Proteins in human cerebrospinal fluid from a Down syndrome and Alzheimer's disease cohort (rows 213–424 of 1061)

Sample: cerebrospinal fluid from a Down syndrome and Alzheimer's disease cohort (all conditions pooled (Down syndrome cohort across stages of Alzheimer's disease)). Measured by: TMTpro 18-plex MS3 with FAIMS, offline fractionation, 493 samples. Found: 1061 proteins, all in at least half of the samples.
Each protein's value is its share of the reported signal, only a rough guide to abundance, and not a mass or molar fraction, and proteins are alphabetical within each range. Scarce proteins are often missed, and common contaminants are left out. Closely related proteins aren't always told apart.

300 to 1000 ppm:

| symbol | name |
| --- | --- |
| ADAM22 | Disintegrin and metalloproteinase domain-containing protein 22 |
| ADGRL1 | Adhesion G protein-coupled receptor L1 |
| AEBP1 | Adipocyte enhancer-binding protein 1 |
| AGRN | Agrin |
| ALDOA | Fructose-bisphosphate aldolase A |
| ALDOC | Fructose-bisphosphate aldolase C |
| ANG | Angiogenin |
| APOC2 | Apolipoprotein C-II |
| APOC3 | Apolipoprotein C-III |
| APOL1 | Apolipoprotein L1 |
| ASAH1 | Acid ceramidase |
| ATP6AP1 | V-type proton ATPase subunit S1 |
| BPNT2 | Golgi-resident adenosine 3',5'-bisphosphate 3'-phosphatase |
| C1QB | Complement C1q subcomponent subunit B |
| C1RL | Complement C1r subcomponent-like protein |
| C4BPA | C4b-binding protein alpha chain |
| C8G | Complement component C8 gamma chain |
| CA4 | Carbonic anhydrase 4 |
| CACHD1 | VWFA and cache domain-containing protein 1 |
| CADM1 | Cell adhesion molecule 1 |
| CADM2 | Cell adhesion molecule 2 |
| CADM4 | Cell adhesion molecule 4 |
| CALB1 | Calbindin |
| CANT1 | Soluble calcium-activated nucleotidase 1 |
| CARTPT | Cocaine- and amphetamine-regulated transcript protein |
| CCN3 | CCN family member 3 |
| CD109 | CD109 antigen |
| CD14 | Monocyte differentiation antigen CD14 |
| CD59 | CD59 glycoprotein |
| CD99L2 | CD99 antigen-like protein 2 |
| CFHR2 | Complement factor H-related protein 2 |
| CGREF1 | Cell growth regulator with EF hand domain protein 1 |
| CHRD | Chordin |
| CHST10 | Carbohydrate sulfotransferase 10 |
| CLN5 | Bis(monoacylglycero)phosphate synthase CLN5 |
| CNTFR | Ciliary neurotrophic factor receptor subunit alpha |
| CNTN3 | Contactin-3 |
| CNTN4 | Contactin-4 |
| COL18A1 | Collagen alpha-1(XVIII) chain |
| COL1A2 | Collagen alpha-2(I) chain |
| COL3A1 | Collagen alpha-1(III) chain |
| COLEC12 | Collectin-12 |
| COTL1 | Coactosin-like protein |
| CPB2 | Carboxypeptidase B2 |
| CPN2 | Carboxypeptidase N subunit 2 |
| CPQ | Carboxypeptidase Q |
| CPVL | Probable serine carboxypeptidase CPVL |
| CST6 | Cystatin-M |
| CTSB | Cathepsin B |
| CTSF | Cathepsin F |
| CTSH | Pro-cathepsin H |
| CTSZ | Cathepsin Z |
| CYCS | Cytochrome c |
| CYTL1 | Cytokine-like protein 1 |
| DCN | Decorin |
| DDAH1 | N(G),N(G)-dimethylarginine dimethylaminohydrolase 1 |
| DDR1 | Epithelial discoidin domain-containing receptor 1 |
| DPP7 | Dipeptidyl peptidase 2 |
| ECM2 | Extracellular matrix protein 2 |
| ECRG4 | Augurin |
| ENDOD1 | Endonuclease domain-containing 1 protein |
| ERAP1 | Endoplasmic reticulum aminopeptidase 1 |
| F10 | Coagulation factor X |
| F9 | Coagulation factor IX |
| FBLN2 | Fibulin-2 |
| FBLN5 | Fibulin-5 |
| FBN1 | Fibrillin-1 |
| FETUB | Fetuin-B |
| FGFR2 | Fibroblast growth factor receptor 2 |
| FRZB | Secreted frizzled-related protein 3 |
| FSTL5 | Follistatin-related protein 5 |
| FUCA1 | Tissue alpha-L-fucosidase |
| GALNT7 | N-acetylgalactosaminyltransferase 7 |
| GANAB | Neutral alpha-glucosidase AB |
| GAP43 | Neuromodulin |
| GAPDH | Glyceraldehyde-3-phosphate dehydrogenase |
| GDA | Guanine deaminase |
| GFRA2 | GDNF family receptor alpha-2 |
| GGH | Gamma-glutamyl hydrolase |
| GLDN | Gliomedin |
| GNPTG | N-acetylglucosamine-1-phosphotransferase subunit gamma |
| GOLIM4 | Golgi integral membrane protein 4 |
| GOLM1 | Golgi membrane protein 1 |
| GPC1 | Glypican-1 |
| GPX3 | Glutathione peroxidase 3 |
| HEXA | Beta-hexosaminidase subunit alpha |
| HEXB | Beta-hexosaminidase subunit beta |
| HSP90B1 | Endoplasmin |
| HSPA13 | Heat shock 70 kDa protein 13 |
| HTRA1 | Serine protease HTRA1 |
| HYOU1 | Hypoxia up-regulated protein 1 |
| ICAM5 | Intercellular adhesion molecule 5 |
| IGF2 | Insulin-like growth factor 2 |
| IGFALS | Insulin-like growth factor-binding protein complex acid labile subunit |
| IGFBP4 | Insulin-like growth factor-binding protein 4 |
| IGFBP5 | Insulin-like growth factor-binding protein 5 |
| IGHG4 | Immunoglobulin heavy constant gamma 4 |
| IGHV1-69 | Immunoglobulin heavy variable 1-69 |
| IGHV3-30 | Immunoglobulin heavy variable 3-30 |
| IGHV4-34 | Immunoglobulin heavy variable 4-34 |
| IGHV6-1 | Immunoglobulin heavy variable 6-1 |
| IGKC | Immunoglobulin kappa constant |
| IGLV7-46 | Immunoglobulin lambda variable 7-46 |
| IGSF8 | Immunoglobulin superfamily member 8 |
| ITM2B | Integral membrane protein 2B |
| KIT | Mast/stem cell growth factor receptor Kit |
| LAMC1 | Laminin subunit gamma-1 |
| LAMP1 | Lysosome-associated membrane glycoprotein 1 |
| LBP | Lipopolysaccharide-binding protein |
| LCP1 | Plastin-2 |
| LDHA | L-lactate dehydrogenase A chain |
| LGALS1 | Galectin-1 |
| LTBP1 | Latent-transforming growth factor beta-binding protein 1 |
| LTBP2 | Latent-transforming growth factor beta-binding protein 2 |
| LTBP4 | Latent-transforming growth factor beta-binding protein 4 |
| LYVE1 | Lymphatic vessel endothelial hyaluronic acid receptor 1 |
| LYZ | Lysozyme C |
| MAN1A1 | Mannosyl-oligosaccharide 1,2-alpha-mannosidase IA |
| MAN1C1 | Mannosyl-oligosaccharide 1,2-alpha-mannosidase IC |
| MAN2A1 | Alpha-mannosidase 2 |
| MANBA | Beta-mannosidase |
| MEGF10 | Multiple epidermal growth factor-like domains protein 10 |
| MFGE8 | Lactadherin |
| MMRN2 | Multimerin-2 |
| MRC1 | Macrophage mannose receptor 1 |
| MT3 | Metallothionein-3 |
| NEGR1 | Neuronal growth regulator 1 |
| NID1 | Nidogen-1 |
| NID2 | Nidogen-2 |
| NPTX2 | Neuronal pentraxin-2 |
| NRP2 | Neuropilin-2 |
| OAF | Out at first protein homolog |
| OLFM1 | Noelin |
| OLFML3 | Olfactomedin-like protein 3 |
| OMD | Osteomodulin |
| OPCML | Opioid-binding protein/cell adhesion molecule |
| P4HB | Protein disulfide-isomerase |
| PAPLN | Papilin |
| PARK7 | Parkinson disease protein 7 |
| PCDH1 | Protocadherin-1 |
| PCDH9 | Protocadherin-9 |
| PCMT1 | Protein-L-isoaspartate(D-aspartate) O-methyltransferase |
| PEBP4 | Phosphatidylethanolamine-binding protein 4 |
| PENK | Proenkephalin-A |
| PGK1 | Phosphoglycerate kinase 1 |
| PGLYRP2 | N-acetylmuramoyl-L-alanine amidase |
| PIK3IP1 | Phosphoinositide-3-kinase-interacting protein 1 |
| PLXDC2 | Plexin domain-containing protein 2 |
| PLXNB2 | Plexin-B2 |
| POMGNT1 | Protein O-linked-mannose beta-1,2-N-acetylglucosaminyltransferase 1 |
| PRCP | Lysosomal Pro-X carboxypeptidase |
| PRDX1 | Peroxiredoxin-1 |
| PRDX2 | Peroxiredoxin-2 |
| PRELP | Prolargin |
| PRKCSH | Glucosidase 2 subunit beta |
| PROC | Vitamin K-dependent protein C |
| PTN | Pleiotrophin |
| PTPRD | Receptor-type tyrosine-protein phosphatase delta |
| PTPRG | Receptor-type tyrosine-protein phosphatase gamma |
| PTPRN | Receptor-type tyrosine-protein phosphatase-like N |
| PTPRN2 | Receptor-type tyrosine-protein phosphatase N2 |
| PTPRS | Receptor-type tyrosine-protein phosphatase S |
| PVALB | Parvalbumin alpha |
| QDPR | Dihydropteridine reductase |
| RARRES2 | Retinoic acid receptor responder protein 2 |
| RNASE1 | Ribonuclease pancreatic |
| RNASE4 | Ribonuclease 4 |
| RNASE6 | Ribonuclease K6 |
| ROBO1 | Roundabout homolog 1 |
| RTN4R | Reticulon-4 receptor |
| RTN4RL2 | Reticulon-4 receptor-like 2 |
| SAA4 | Serum amyloid A-4 protein |
| SDF4 | 45 kDa calcium-binding protein |
| SELENBP1 | Methanethiol oxidase |
| SELENOP | Selenoprotein P |
| SEMA3G | Semaphorin-3G |
| SEMA6D | Semaphorin-6D |
| SERPINA5 | Plasma serine protease inhibitor |
| SERPINE2 | Glia-derived nexin |
| SEZ6 | Seizure protein 6 homolog |
| SEZ6L | Seizure 6-like protein |
| SGCE | Epsilon-sarcoglycan |
| SIAE | Sialate O-acetylesterase |
| SLC3A2 | Amino acid transporter heavy chain SLC3A2 |
| SLITRK1 | SLIT and NTRK-like protein 1 |
| SOD2 | Superoxide dismutase [Mn], mitochondrial |
| SOD3 | Extracellular superoxide dismutase [Cu-Zn] |
| SORCS1 | VPS10 domain-containing receptor SorCS1 |
| SORCS3 | VPS10 domain-containing receptor SorCS3 |
| SORL1 | Sortilin-related receptor |
| SPOCK3 | Testican-3 |
| SPON1 | Spondin-1 |
| SUSD5 | Sushi domain-containing protein 5 |
| TAGLN | Transgelin |
| TALDO1 | Transaldolase |
| TCN2 | Transcobalamin-2 |
| TGFBR3 | Transforming growth factor beta receptor type 3 |
| THBS2 | Thrombospondin-2 |
| THY1 | Thy-1 membrane glycoprotein |
| TIMP1 | Metalloproteinase inhibitor 1 |
| TMEM132A | Transmembrane protein 132A |
| TMEM132C | Transmembrane protein 132C |
| TMEM132D | Transmembrane protein 132D |
| TPI1 | Triosephosphate isomerase |
| TPP1 | Tripeptidyl-peptidase 1 |
| TXN | Thioredoxin |
| VCAN | Versican core protein |
| VSTM2A | V-set and transmembrane domain-containing protein 2A |
| VSTM2B | V-set and transmembrane domain-containing protein 2B |
| WFIKKN2 | WAP, Kazal, immunoglobulin, Kunitz and NTR domain-containing protein 2 |
| XXYLT1 | Xyloside xylosyltransferase 1 |
| ZP2 | Zona pellucida sperm-binding protein 2 |